**occT3, Octopine-binding periplasmic protein in Rhizobium favelukesii [W6RP51]**

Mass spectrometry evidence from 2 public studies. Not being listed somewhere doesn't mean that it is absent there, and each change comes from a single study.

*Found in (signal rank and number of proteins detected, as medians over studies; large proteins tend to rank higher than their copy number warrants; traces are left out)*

cultured cells; rank 200 of 3300 (1 study)

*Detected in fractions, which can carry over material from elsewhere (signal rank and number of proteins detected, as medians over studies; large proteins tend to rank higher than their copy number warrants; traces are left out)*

cultured cells, culture medium; rank 39 of 1000 (1 study)
cultured cells, cytosol; rank 490 of 1800 (1 study)